## Slco1a1 Solute carrier organic anion transporter family member 1A1, Mus musculus

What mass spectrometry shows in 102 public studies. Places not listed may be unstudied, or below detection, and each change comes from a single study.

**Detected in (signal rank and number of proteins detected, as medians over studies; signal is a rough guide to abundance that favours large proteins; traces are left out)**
• hepatocytes | rank 780 of 5300 (4 studies, 460 to 1400)
• liver | rank 960 of 4800 (78 studies, middle half 700 to 1400)
• primary hepatocytes | rank 1100 of 4900 (2 studies, 1000 to 1100)
• kidney tubules | rank 1800 of 6100 (2 studies, 1200 to 2300)
• liver-recruited macrophages | rank 1600 of 4600 (1 study)
• kidney | rank 1900 of 5900 (15 studies, middle half 1100 to 2400)
• liver sinusoidal endothelial cells | rank 3700 of 6500 (1 study)

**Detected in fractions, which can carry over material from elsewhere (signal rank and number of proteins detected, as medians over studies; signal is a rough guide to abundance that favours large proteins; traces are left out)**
• kidney, integral membranes | rank 100 of 1700 (1 study)
• liver, membranes | rank 1000 of 3400 (1 study)
• liver, post-nuclear supernatant | rank 1100 of 3800 (1 study)

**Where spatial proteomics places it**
• plasma membrane | liver

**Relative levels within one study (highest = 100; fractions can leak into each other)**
• liver 100, kidney 34, skeletal muscle 29, spleen 20, down to telencephalon 15
• liver 100, kidney 28, brain 7
• liver 100, kidney 85, brain 15
• liver 100, kidney 62

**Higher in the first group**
• kidney of C57BL/6J mice | 4 weeks vs 1 week of age | 2.1-fold (n=10)
• liver of male C57BL/6 mice | NPLC0393 vs no NPLC0393, both with CCl4 | 4.7-fold (n=3)
• liver of mice | HPRT1 DsiRNA lipid nanoparticles vs no lipid nanoparticles, wild type | 1.8-fold (n=3)
• liver of adult male C57BL/6J mice | high-fat diet vs normal chow diet | 1.7-fold (n=2)
• liver of C57BL/6J mice | 4 weeks vs 1 week of age | 5.8-fold (n=10)
• cytoplasmic fraction of livers from 3-month-old C57BL/6 mice | p62 T352A knock-in vs p62 wild type, both with hepatocyte Atg7 knockout | 43-fold
• liver of mice | treadmill exercise training vs sedentary, both on a high-fat diet | 11-fold (n=8)

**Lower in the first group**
• kidney of adult mice | unilateral ureteral obstruction vs sham operation | 24-fold (n=5)
• mitochondria isolated from liver of adult C3H/HeJ mice | DEN-induced tumor vs saline-treated liver | 12-fold (n=8)
• mitochondria isolated from liver of adult C3H/HeJ mice | DEN-induced tumor vs nontumor tissue of DEN-treated mice | 7.2-fold (n=9)
• liver of C57BL/6N-background mice | Apc/Smad4 intestinal cancer cachexia vs wild-type littermates, females | 1.7-fold (n=2)
• liver of C57BL/6N-background mice | Apc/Smad4 intestinal cancer cachexia vs wild-type littermates, males | 2.8-fold (n=2)
• liver of BALB/c nude mice | SEKI melanoma xenograft cachexia vs tumour-free controls, females | 1.8-fold (n=2)
• liver of BALB/c nude mice | SEKI melanoma xenograft cachexia vs tumour-free controls, males | 4.4-fold (n=2)
• liver of male C57BL/6 mice | CCl4 vs olive oil control | 7.5-fold (n=3)
• livers of adult female mice after 24 h fasting | hepatocyte Tsc1 knockout vs wild type | 6.4-fold (n=4)
• livers of adult female mice after 24 h fasting | hepatocyte Tsc1 knockout with RagA GTP vs wild type | 6.2-fold (n=4)
• liver of mice | advanced NASH (fibrotic) vs normal | 5.2-fold (n=8)
• liver of mice | liver-specific Lonp1 knockout vs wild type | 5.1-fold (n=3)
• liver of mice | old (19-21 months) vs young adult (3-4 months) | 5-fold (n=5)
• cytoplasmic fraction of livers from 3-month-old C57BL/6 mice | hepatocyte-specific Atg7 knockout vs control | 31-fold
• liver of adult male CD2F1 mice | C26 tumour-bearing cachexia vs PBS control, both vehicle-treated | 3.5-fold (n=4)
• liver of mice | long-acting glucagon analogue vs vehicle, chow diet | 11-fold (n=4)
• liver of adult male mice | fast food-mimicking diet vs low-fat diet, both at 22 °C for 24 weeks | 2.9-fold (n=6)
• liver of mice | high-fat diet vs normal chow diet | 43-fold (n=8)

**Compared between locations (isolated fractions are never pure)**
• Mus musculus | kidney vs brain | 4-fold higher (n=2)
• Mus musculus | kidney vs brain | 5.6-fold higher (n=2)
• Mus musculus nuclear extract | kidney vs liver, ZT7 | 10-fold lower (n=3)
• hepatocytes sorted by CD73 and E-cadherin from mouse liver | lobule layer 8 vs lobule layer 1 | 1.9-fold lower (n=5)
• Mus musculus | liver vs kidney | 2.6-fold higher (n=4)
• Mus musculus | liver vs brain | 14-fold higher (n=2)
• Mus musculus | liver vs brain | 6.6-fold higher (n=2)
• Mus musculus nuclear extract | lung vs liver, ZT7 | quantified only in Liver ZT7 (n=3)
• Mus musculus nuclear extract | lung vs liver, ZT10 | quantified only in Liver ZT10 (n=3)